== Sap30 – Histone deacetylase complex subunit SAP30, Mus musculus [O88574] ==

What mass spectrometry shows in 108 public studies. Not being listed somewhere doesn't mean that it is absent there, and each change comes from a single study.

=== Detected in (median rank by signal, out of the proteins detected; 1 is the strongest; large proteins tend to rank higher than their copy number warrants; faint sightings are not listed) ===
• pluripotent stem cells — no. 1300 of 7000 (1 study)
• ovary — no. 1400 of 7900 (1 study)
• cancer-associated fibroblasts — no. 1700 of 5500 (1 study)
• immortalized bone marrow-derived macrophages — no. 1600 of 4300 (2 studies, 1500 to 1700)
• MII oocytes — no. 1800 of 5200 (2 studies, 1500 to 2200)
• cardiac outflow tract — no. 2100 of 6200 (1 study)
• small cell lung cancer cells — no. 2100 of 5700 (1 study)
• lymph node T cells — no. 2500 of 7000 (1 study)
• CGR8 cells — no. 2300 of 6000 (1 study)
• Th17 cells — no. 2400 of 6000 (1 study)
• pancreatic epithelial cells — no. 2300 of 5400 (1 study)
• retinal progenitor cells — no. 2200 of 4700 (1 study)
• lung adenocarcinoma cells — no. 2500 of 5500 (1 study)
• mIMCD3 cells — no. 2600 of 5400 (1 study)
• embryonic stem cells — no. 2500 of 5000 (18 studies, middle half 2100 to 2700)
• T cells — no. 2800 of 6100 (3 studies, 2400 to 4100)
• RAW264.7 cells — no. 1900 of 2800 (1 study)
• thymus — no. 3400 of 8000 (1 study)
• GT1-7 cells — no. 2500 of 4200 (1 study)
• embryonic cerebral cortex — no. 2900 of 5300 (1 study)
• somites — no. 3400 of 7500 (1 study)
• spinal cord neural stem cells — no. 2900 of 5400 (1 study)
• hematopoietic progenitor cells — no. 3300 of 6600 (1 study)
• CD4+ T cells — no. 3400 of 6700 (4 studies, 1800 to 4600)
• bone marrow pro/pre-B cells — no. 2700 of 4200 (1 study)
• blood progenitor cells — no. 3800 of 8300 (1 study)
• anterior presomitic mesoderm — no. 3700 of 7500 (1 study)
• posterior presomitic mesoderm — no. 3600 of 7400 (1 study)
• embryonic fibroblasts — no. 3900 of 8200 (5 studies, 2200 to 4700)
• CD8+ T cells — no. 3600 of 7100 (5 studies, 3300 to 5400)
• microglia — no. 3500 of 6500 (4 studies, 2800 to 5400)
• bone marrow inflammatory monocytes — no. 3500 of 6700 (1 study)
• preMegE bone marrow progenitors — no. 2900 of 4200 (1 study)
• MutuDC cells — no. 3600 of 6400 (1 study)
• bone marrow monocytes — no. 2900 of 4200 (1 study)
• pancreatic cancer cells — no. 3800 of 7100 (1 study)
• gastruloids — no. 3200 of 5000 (1 study)
• blood myeloid cells — no. 3500 of 6000 (1 study)
• spinal cord stem cell cultures — no. 3200 of 4900 (1 study)
• marginal zone B cells — no. 3300 of 4900 (1 study)
• splenic marginal zone B cells — no. 3300 of 4900 (1 study)
• B cells — no. 3400 of 5200 (2 studies, 2100 to 4700)
• hepatoma cells — no. 4400 of 8600 (1 study)
• Hoxb8 progenitor cells — no. 3300 of 4800 (1 study)
• Ba/F3 cells — no. 3600 of 5700 (1 study)
• cytotoxic T cells — no. 3900 of 6600 (1 study)
• MIN6 cells — no. 4500 of 8300 (1 study)
• Neuro-2a cells — no. 4300 of 7200 (2 studies, 4000 to 4600)
• BV-2 cells — no. 4000 of 6200 (3 studies, 3800 to 4500)
• Th2 cells — no. 4400 of 7200 (2 studies, 4100 to 4700)
• bone marrow-derived macrophages — no. 4600 of 7800 (3 studies, 4000 to 5500)
• spleen — no. 4400 of 6800 (2 studies, 4100 to 4700)
• peritoneal macrophages — no. 4500 of 6800 (1 study)
• IMG microglial cells — no. 5100 of 8100 (1 study)

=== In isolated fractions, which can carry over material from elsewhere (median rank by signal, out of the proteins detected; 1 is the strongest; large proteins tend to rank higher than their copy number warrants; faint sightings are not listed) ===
• embryonic stem cells, nucleus — no. 890 of 4900 (2 studies, 810 to 980)
• embryonic stem cells, nuclear extract — no. 840 of 3800 (1 study)
• C2C12 cells, nucleus — no. 1000 of 5800 (1 study)
• pluripotent stem cells, chromatin — no. 1100 of 5600 (1 study)
• stem cells, chromatin — no. 970 of 4300 (1 study)

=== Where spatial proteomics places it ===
• nuclear chromatin — E14TG2a cells
• chromatin — E14TG2a cells

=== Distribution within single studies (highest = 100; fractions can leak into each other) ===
• MII oocytes 100, late 1-cell embryo 33, 8-cell embryo 18, blastocyst 18, down to 4-cell embryo 9
• microglia 100, BV-2 cells 32
• fractions of neural stem cells: cytosol 100, whole 52, nucleus 50

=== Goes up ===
• CD8+ T cells from wild-type mice; CD3/CD28 stimulation for 48 h vs not stimulated, Foxk1 knockout: 1.8× (n=4)
• EpCAM+ colonic epithelial cells sorted from distal colon of C57BL/6 mice; wild-type C. rodentium-attached cells (6 dpi) vs uninfected: 1.5× (n=3)
• EpCAM+ colonic epithelial cells sorted from distal colon of C57BL/6 mice; CRM12 C. rodentium-attached cells (6 dpi) vs uninfected: 1.4× (n=3)
• mouse embryonic fibroblasts and early iPSC colonies during reprogramming with Yamanaka factors; CYLD-deficient vs wild-type, day 4 of reprogramming: 1.9× (n=3)
• mouse embryonic fibroblasts and early iPSC colonies during reprogramming with Yamanaka factors; day 3 vs day 0 of reprogramming, wild-type: 2.2× (n=3)
• mouse embryonic fibroblasts and early iPSC colonies during reprogramming with Yamanaka factors; day 3 vs day 0 of reprogramming, CYLD-deficient: 1.6× (n=3)
• mouse E14Tg2a embryonic stem cells; 2iL to serum/LIF for 7 days vs 2iL: 1.6× (n=3)
• in vitro cultured undifferentiated spermatogonia from mouse testis; retinoic acid (36 h) vs untreated: 1.3× (n=3)

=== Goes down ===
• primary B cells from mouse lymph nodes; activated vs naive: 2.9× (n=3)
• cultured early preimplantation embryos of mice; untreated culture for 12 h vs 0 h: 2.5× (n=2)
• mouse embryonic stem cells (E14TG2a) differentiated towards epiblast-like cells; 48 h of epiblast-like cell induction vs untreated: 1.6× (n=4)
• mouse EPP2 pancreatic cancer cells with doxycycline-induced Cas9; Ctu1 knockout vs control, both with 50 nM rapamycin: 1.5× (n=5)
• mouse EPP2 pancreatic cancer cells with doxycycline-induced Cas9; Elp3 knockout vs control, both with 50 nM rapamycin: 1.7× (n=5)
• mouse EPP2 pancreatic cancer cells with doxycycline-induced Cas9; 50 nM rapamycin (40 h) vs DMSO in Ctu1 knockout cells: 1.7× (n=5)
• mouse EPP2 pancreatic cancer cells with doxycycline-induced Cas9; 50 nM rapamycin (40 h) vs DMSO in Elp3 knockout cells: 2× (n=5)
• mouse embryonic stem cell-derived gastruloids; 72 h vs 0 h: 1.6× (n=3)
• mouse embryonic stem cell-derived gastruloids; 96 h vs 0 h: 2.1× (n=3)
• mini-gut organoids grown from mouse Lgr5+ intestinal stem cells in Matrigel; differentiated enterocyte-like state (Wnt inhibition with IWP-2) vs crypt-like state (Wnt stimulation with CHIR99021): 2.8× (n=3)
• mini-gut organoids grown in Matrigel from mouse Lgr5+ intestinal stem cells; differentiated (Wnt inhibition, IWP-2) vs crypt-like (Wnt stimulation, CHIR99021): 3× (n=3)
• kidney of C57BL/6J mice; 4 weeks vs 1 week of age: 2.7× (n=10)
• late 1-cell embryos of B6D2F1 mice vs metaphase II oocytes of B6D2F1 mice; late 1-cell embryos vs MII oocytes: 3.5× (n=2)
• mouse oocytes and preimplantation embryos; late 1-cell embryo vs MII oocyte: 3× (n=3)
• quiescent primary lung fibroblasts from mice, grown to confluence in culture; 32 °C vs 37 °C, both in 350 mOsm/l medium: 1.7× (n=2)
• pancreatic islets of female mice; beta-cell Vps41 knockout vs floxed control: 3× (n=3)
• in vitro polarised CD4+ T cells from spleen and lymph nodes of mice; HDAC1 knockout vs wild type, under classical Th2 polarisation: 1.5× (n=4)
• in vitro polarised CD4+ T cells from spleen and lymph nodes of mice; HDAC1 knockout vs wild type, under pathogenic Th2 polarisation: 1.5× (n=3)

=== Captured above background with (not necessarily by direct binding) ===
• anti-TET1 ChIP-MS pull-downs from mouse embryonic stem cells grown in serum plus LIF; TET1 pull-down from wild-type cells vs Tet1 knockout cells: 24× (n=3)
• anti-FLAG pull-downs from Hdac1/2 double-knockout mouse embryonic stem cells; wild-type HDAC1-Flag pull-down vs no-rescue control pull-down: quantified only in HDAC1 WT (n=4)

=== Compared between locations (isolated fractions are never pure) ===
• mouse neural stem cells; nucleus vs cytosol: 2× lower (n=4)

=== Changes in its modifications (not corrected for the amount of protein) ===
• S131 phosphorylation (O88574): mouse Ba/F3 pro-B cells expressing JAK2; EPO vs untreated, wild-type JAK2: 4× lower (n=4)
• S131 phosphorylation (O88574): mouse Ba/F3 pro-B cells expressing JAK2 V617F; MEK inhibitor vs DMSO: 1.5× lower (n=4)
• S131 phosphorylation (O88574): quiescent primary lung fibroblasts from mice, grown to confluence in culture; 32 °C vs 37 °C, both in 350 mOsm/l medium: 1.4× lower (n=2)
• S138 phosphorylation (O88574): mouse Ba/F3 pro-B cells expressing JAK2; EPO vs untreated, wild-type JAK2: 3.9× lower (n=4)
• S138 phosphorylation (O88574): mouse Ba/F3 pro-B cells expressing JAK2; ruxolitinib and EPO vs EPO alone, wild-type JAK2: 3.5× higher (n=4)
• S138 phosphorylation (O88574): quiescent primary lung fibroblasts from mice, grown to confluence in culture; 32 °C vs 37 °C, both in 350 mOsm/l medium: 1.3× lower (n=2)